**LOC778431 – Glutamate-5-semialdehyde dehydrogenase, Zea mays**

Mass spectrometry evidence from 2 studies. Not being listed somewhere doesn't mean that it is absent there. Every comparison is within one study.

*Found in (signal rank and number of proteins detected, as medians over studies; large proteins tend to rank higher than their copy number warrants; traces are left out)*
  root | rank 560 of 5200 (1 study)

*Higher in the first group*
  leaves of popcorn maize seedlings of the osmotic-tolerant inbred line 1824-2 | PEG osmotic stress vs control in tolerant line | 3x (n=3)
  leaves of popcorn maize seedlings of the osmotic-sensitive inbred line 1877-3 | PEG osmotic stress vs control in sensitive line | 6.6x (n=3)